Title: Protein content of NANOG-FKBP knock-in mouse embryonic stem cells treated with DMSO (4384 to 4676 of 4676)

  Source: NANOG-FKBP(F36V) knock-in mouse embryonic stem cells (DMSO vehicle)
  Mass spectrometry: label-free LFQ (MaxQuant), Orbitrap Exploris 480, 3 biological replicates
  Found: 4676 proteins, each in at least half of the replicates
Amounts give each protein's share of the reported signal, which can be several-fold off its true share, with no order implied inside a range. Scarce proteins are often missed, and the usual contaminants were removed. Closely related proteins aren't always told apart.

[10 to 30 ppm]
Gene,Name
Abcg2,Broad substrate specificity ATP-binding cassette transporter ABCG2
Ascc2,Activating signal cointegrator 1 complex subunit 2
Atad5,ATPase family AAA domain-containing protein 5
Cyb5r4,Cytochrome b5 reductase 4
Dtnb,Dystrobrevin beta
Eif4g3,Eukaryotic translation initiation factor 4 gamma 3
Eml3,Echinoderm microtubule-associated protein-like 3
Fam234a,Protein FAM234A
Fem1b,Protein fem-1 homolog B
Gps2,G protein pathway suppressor 2
Kansl3,KAT8 regulatory NSL complex subunit 3
Klc2,Kinesin light chain 2
Med16,Mediator of RNA polymerase II transcription subunit 16
Plxna1,Plexin-A1
Ppp4r3b,Serine/threonine-protein phosphatase 4 regulatory subunit 3B
Prmt9,Protein arginine N-methyltransferase 9
Q8C5K5,Uncharacterized protein CXorf38 homolog
Rab9b,Ras-related protein Rab-9B
Sdhaf2,"Succinate dehydrogenase assembly factor 2, mitochondrial"
Sh3bp5l,SH3 domain-binding protein 5-like
Tfap2c,Transcription factor AP-2 gamma
Tmem161a,Transmembrane protein 161A
Trim59,Tripartite motif-containing protein 59
Usp16,Ubiquitin carboxyl-terminal hydrolase 16
Vps39,Vam6/Vps39-like protein
Vwa8,von Willebrand factor A domain-containing protein 8
Yif1a,Protein YIF1A
Zc3hav1l,Zinc finger CCCH-type antiviral protein 1-like

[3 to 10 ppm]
Gene,Protein
Abcb8,Mitochondrial potassium channel ATP-binding subunit
Abcc1,Multidrug resistance-associated protein 1
Abcd4,Lysosomal cobalamin transporter ABCD4
Adam9,Disintegrin and metalloproteinase domain-containing protein 9
Adck1,AarF domain-containing protein kinase 1
Agpat2,1-acyl-sn-glycerol-3-phosphate acyltransferase beta
Ahcyl2,Putative adenosylhomocysteinase 3
Alg5,Dolichyl-phosphate beta-glucosyltransferase
Alms1,Centrosome-associated protein ALMS1
Angel2,Protein angel homolog 2
Ankrd10,Ankyrin repeat domain-containing protein 10
Anks1a,Ankyrin repeat and SAM domain-containing protein 1A
Anpep,Aminopeptidase N
Ap4e1,AP-4 complex subunit epsilon-1
Arid4b,AT-rich interactive domain-containing protein 4B
Atp2c1,Calcium-transporting ATPase type 2C member 1
Atp7a,Copper-transporting ATPase 1
Bach1,Transcription regulator protein BACH1
Bcl2l1,Bcl-2-like protein 1
Bend3,BEN domain-containing protein 3
Bin3,Bridging integrator 3
Bpnt2,"Golgi-resident adenosine 3',5'-bisphosphate 3'-phosphatase"
Brat1,Integrator complex assembly factor BRAT1
Bst2,Bone marrow stromal antigen 2
Caap1,Caspase activity and apoptosis inhibitor 1
Cacul1,CDK2-associated and cullin domain-containing protein 1
Calcoco1,Calcium-binding and coiled-coil domain-containing protein 1
Caprin2,Caprin-2
Casp7,Caspase-7
Cbx2,Chromobox protein homolog 2
Ccdc14,Coiled-coil domain-containing protein 14
Ccdc174,Coiled-coil domain-containing protein 174
Ccdc85c,Coiled-coil domain-containing protein 85C
Cdkal1,Threonylcarbamoyladenosine tRNA methylthiotransferase
Cenpt,Centromere protein T
Cep97,Centrosomal protein of 97 kDa
Chuk,Inhibitor of nuclear factor kappa-B kinase subunit alpha
Ciao3,Cytosolic iron-sulfur assembly component 3
Ckap2l,Cytoskeleton-associated protein 2-like
Clk3,Dual specificity protein kinase CLK3
Cnep1r1,Nuclear envelope phosphatase-regulatory subunit 1
Commd7,COMM domain-containing protein 7
Cxxc5,CXXC-type zinc finger protein 5
Cyria,CYFIP-related Rac1 interactor A
Ddb2,DNA damage-binding protein 2
Dgat1,Diacylglycerol O-acyltransferase 1
Dgkh,Diacylglycerol kinase eta
Dhdh,"Trans-1,2-dihydrobenzene-1,2-diol dehydrogenase"
Dhrs13,Dehydrogenase/reductase SDR family member 13
Dhx40,Probable ATP-dependent RNA helicase DHX40
Dlc1,Rho GTPase-activating protein 7
Dmxl1,DmX-like protein 1
Dock5,Dedicator of cytokinesis protein 5
Dpcd,Protein DPCD
Dtl,Denticleless protein homolog
Dzip3,E3 ubiquitin-protein ligase DZIP3
Ecsit,"Evolutionarily conserved signaling intermediate in Toll pathway, mitochondrial"
Edem3,ER degradation-enhancing alpha-mannosidase-like protein 3
Eef1akmt4/Eef1akmt4-Ece2,EEF1A lysine methyltransferase 4
Ehbp1,EH domain-binding protein 1
Elmod2,ELMO domain-containing protein 2
Engase,Cytosolic endo-beta-N-acetylglucosaminidase
Epc1,Enhancer of polycomb homolog 1
Eps15,Epidermal growth factor receptor substrate 15
Ezh1,Histone-lysine N-methyltransferase EZH1
Fahd2a,"Oxaloacetate tautomerase Fahd2a, mitochondrial"
Fam111a,Serine protease FAM111A
Fam193a,Protein FAM193A
Fancd2,Fanconi anemia group D2 protein homolog
Farp1,"FERM, ARHGEF and pleckstrin domain-containing protein 1"
Fbxo38,F-box only protein 38
Fbxo42,F-box only protein 42
Fhod1,FH1/FH2 domain-containing protein 1
Flad1,FAD synthase
Fndc3b,Fibronectin type III domain-containing protein 3B
Foxred1,FAD-dependent oxidoreductase domain-containing protein 1
Frs2,Fibroblast growth factor receptor substrate 2
Fry,Protein furry homolog
Fut8,"Alpha-(1,6)-fucosyltransferase"
Gcfc2,Intron Large complex component GCFC2
Gde1,Glycerophosphodiester phosphodiesterase 1
Glmn,Glomulin
Gmnn,Geminin
Gnaq,Guanine nucleotide-binding protein G(q) subunit alpha
Gpatch1,G patch domain-containing protein 1
Gpbp1l1,Vasculin-like protein 1
Gprasp1,G-protein coupled receptor-associated sorting protein 1
Gse1,Genetic suppressor element 1
Gtf2h1,General transcription factor IIH subunit 1
H6pd,GDH/6PGL endoplasmic bifunctional protein
Heatr6,HEAT repeat-containing protein 6
Hrob,Homologous recombination OB-fold protein
Hsd17b8,(3R)-3-hydroxyacyl-CoA dehydrogenase
Hsf2,Heat shock factor protein 2
Hykk,Hydroxylysine kinase
Ift172,Intraflagellar transport protein 172 homolog
Ift22,Intraflagellar transport protein 22 homolog
Inppl1,"Phosphatidylinositol 3,4,5-trisphosphate 5-phosphatase 2"
Isoc1,Isochorismatase domain-containing protein 1
Jak3,Tyrosine-protein kinase JAK3
Kank4,KN motif and ankyrin repeat domain-containing protein 4
Kctd5,BTB/POZ domain-containing protein KCTD5
Kdm4b,Lysine-specific demethylase 4B
Kiaa2013,Uncharacterized protein KIAA2013
Kif18a,Kinesin-like protein KIF18A
Kif18b,Kinesin-like protein KIF18B
Kif3a,Kinesin-like protein KIF3A
Kmt5c,Histone-lysine N-methyltransferase KMT5C
Lgalsl,Galectin-related protein
Lpin1,Phosphatidate phosphatase LPIN1
Lrrc1,Leucine-rich repeat-containing protein 1
Lrrc8d,Volume-regulated anion channel subunit LRRC8D
Lsr,Lipolysis-stimulated lipoprotein receptor
Map4k1,Mitogen-activated protein kinase kinase kinase kinase 1
Mbip,MAP3K12-binding inhibitory protein 1
Mcrip2,MAPK regulated corepressor interacting protein 2
Med12,Mediator of RNA polymerase II transcription subunit 12
Med31,Mediator of RNA polymerase II transcription subunit 31
Mef2d,Myocyte-specific enhancer factor 2D
Mib1,E3 ubiquitin-protein ligase MIB1
Mical3,[F-actin]-monooxygenase MICAL3
Mios,GATOR2 complex protein MIOS
Mis12,Protein MIS12 homolog
Mkln1,Muskelin
Mms22l,Protein MMS22-like
Morc1,MORC family CW-type zinc finger protein 1
Mospd2,Motile sperm domain-containing protein 2
Mrgbp,MRG/MORF4L-binding protein
Mrtfb,Myocardin-related transcription factor B
Msh3,DNA mismatch repair protein Msh3
Msra,Mitochondrial peptide methionine sulfoxide reductase
Mtmr3,"Phosphatidylinositol-3,5-bisphosphate 3-phosphatase MTMR3"
Myh1/Myh4,Myosin-1
Mynn,Myoneurin
Mzt2,Mitotic-spindle organizing protein 2
Naf1,H/ACA ribonucleoprotein complex non-core subunit NAF1
Ncoa2,Nuclear receptor coactivator 2
Ndrg2,Protein NDRG2
Ndufaf3,NADH dehydrogenase [ubiquinone] 1 alpha subcomplex assembly factor 3
Ndufaf7,"Protein arginine methyltransferase NDUFAF7, mitochondrial"
Nodal,Nodal
Npat,Protein NPAT
Npc1,NPC intracellular cholesterol transporter 1
Nrde2,Nuclear exosome regulator NRDE2
Nsmce1,Non-structural maintenance of chromosomes element 1 homolog
Ntn1,Netrin-1
Ntpcr,Cancer-related nucleoside-triphosphatase homolog
Nup42,Nucleoporin NUP42
Nynrin,Protein NYNRIN
Os9,Protein OS-9
Otulin,Ubiquitin thioesterase otulin
P33monox,Putative monooxygenase p33MONOX
Pabir2,PABIR family member 2
Palm,Paralemmin-1
Pan3,PAN2-PAN3 deadenylation complex subunit Pan3
Pard6b,Partitioning defective 6 homolog beta
PcgF3,Polycomb group RING finger protein 3
Pcif1,mRNA (2'-O-methyladenosine-N(6)-)-methyltransferase
Pclaf,PCNA-associated factor
Peg3,Paternally-expressed gene 3 protein
Phlda3,Pleckstrin homology-like domain family A member 3
Pi4k2a,Phosphatidylinositol 4-kinase type 2-alpha
Piezo1,Piezo-type mechanosensitive ion channel component 1
Pik3c2a,Phosphatidylinositol 4-phosphate 3-kinase C2 domain-containing subunit alpha
Pip5k1a,Phosphatidylinositol 4-phosphate 5-kinase type-1 alpha
Pla2g6,85/88 kDa calcium-independent phospholipase A2
Plbd2,Putative phospholipase B-like 2
Plcd3,"1-phosphatidylinositol 4,5-bisphosphate phosphodiesterase delta-3"
Plpp3,Phospholipid phosphatase 3
Pltp,Phospholipid transfer protein
Proser1,Proline and serine-rich protein 1
Q8BGC1,UPF0489 protein C5orf22 homolog
Q922M7,Ashwin
Q9CQ90,Uncharacterized protein C9orf85 homolog
Q9CYI0,Protein Njmu-R1
Qrsl1,"Glutamyl-tRNA(Gln) amidotransferase subunit A, mitochondrial"
R3hcc1,R3H and coiled-coil domain-containing protein 1
R3hdm4,R3H domain-containing protein 4
Rab24,Ras-related protein Rab-24
Rad51ap1,RAD51-associated protein 1
Rad54l2,Helicase ARIP4
Ralbp1,RalA-binding protein 1
Rbck1,RanBP-type and C3HC4-type zinc finger-containing protein 1
Rbl1,Retinoblastoma-like protein 1
Recql,ATP-dependent DNA helicase Q1
Recql4,ATP-dependent DNA helicase Q4
Rhbdf2,Inactive rhomboid protein 2
Ric8b,Chaperone Ric-8B
Ripk1,Receptor-interacting serine/threonine-protein kinase 1
Rlim,E3 ubiquitin-protein ligase RLIM
Rnf34,E3 ubiquitin-protein ligase RNF34
Rnf4,E3 ubiquitin-protein ligase RNF4
Rnpc3,RNA-binding region-containing protein 3
Rpap2,Putative RNA polymerase II subunit B1 CTD phosphatase Rpap2
Rrn3,RNA polymerase I-specific transcription initiation factor RRN3
Rxrb,Retinoic acid receptor RXR-beta
Sbf1,Myotubularin-related protein 5
Scyl1,N-terminal kinase-like protein
Septin8,Septin-8
Sfxn2,Sideroflexin-2
Sh2b1,SH2B adapter protein 1
Sh3pxd2a,SH3 and PX domain-containing protein 2A
Sike1,Suppressor of IKBKE 1
Sipa1l1,Signal-induced proliferation-associated 1-like protein 1
Sirt2,NAD-dependent protein deacetylase sirtuin-2
Six4,Homeobox protein SIX4
Slbp,Histone RNA hairpin-binding protein
Slc19a2,Thiamine transporter 1
Slc25a12,"Electrogenic aspartate/glutamate antiporter SLC25A12, mitochondrial"
Slc35e1,Solute carrier family 35 member E1
Slc4a7,Sodium bicarbonate cotransporter 3
Smad1,Mothers against decapentaplegic homolog 1
Smarcd3,SWI/SNF-related matrix-associated actin-dependent regulator of chromatin subfamily D member 3
Snapin,SNARE-associated protein Snapin
Snx16,Sorting nexin-16
Spag5,Sperm-associated antigen 5
Spdl1,Protein Spindly
Spint2,Kunitz-type protease inhibitor 2
Spryd7,SPRY domain-containing protein 7
Srek1ip1,Protein SREK1IP1
Strada,STE20-related kinase adapter protein alpha
Sumf1,Formylglycine-generating enzyme
Supt7l,STAGA complex 65 subunit gamma
Synrg,Synergin gamma
Taok3,Serine/threonine-protein kinase TAO3
Tbc1d1,TBC1 domain family member 1
Tbc1d17,TBC1 domain family member 17
Tbc1d22a,TBC1 domain family member 22A
Tecpr1,Tectonin beta-propeller repeat-containing protein 1
Tex264,Testis-expressed protein 264 homolog
Tgoln1/Tgoln2,Trans-Golgi network integral membrane protein 1
Thap4,Peroxynitrite isomerase THAP4
Tle5,TLE family member 5
Tm7sf2,Delta(14)-sterol reductase TM7SF2
Tmem192,Transmembrane protein 192
Tmem30a,Cell cycle control protein 50A
Tmem63b,Mechanosensitive cation channel TMEM63B
Tnrc6a,Trinucleotide repeat-containing gene 6A protein
Top3a,DNA topoisomerase 3-alpha
Trim41,E3 ubiquitin-protein ligase TRIM41
Trit1,tRNA dimethylallyltransferase
Trmo,tRNA (adenine(37)-N6)-methyltransferase
Trmt13,tRNA:m(4)X modification enzyme TRM13 homolog
Tsen54,tRNA-splicing endonuclease subunit Sen54
Ttc28,Tetratricopeptide repeat protein 28
Ubac1,Ubiquitin-associated domain-containing protein 1
Ubac2,Ubiquitin-associated domain-containing protein 2
Uimc1,BRCA1-A complex subunit RAP80
Unc119,Protein unc-119 homolog A
Uqcc2,Ubiquinol-cytochrome c reductase complex assembly factor 2
Usp22,Ubiquitin carboxyl-terminal hydrolase 22
Vps41,Vacuolar protein sorting-associated protein 41 homolog
Wdr37,WD repeat-containing protein 37
Wdr91,WD repeat-containing protein 91
Ypel5,Protein yippee-like 5
Zbed6,Zinc finger BED domain-containing protein 6
Zfand5,AN1-type zinc finger protein 5
Zfp36l1,mRNA decay activator protein ZFP36L1
Zfp91,E3 ubiquitin-protein ligase ZFP91
Zfyve1,Zinc finger FYVE domain-containing protein 1
Znf131,Zinc finger protein 131
Znf592,Zinc finger protein 592
Znf609,Zinc finger protein 609
Znf787,Zinc finger protein 787
Znhit2,Zinc finger HIT domain-containing protein 2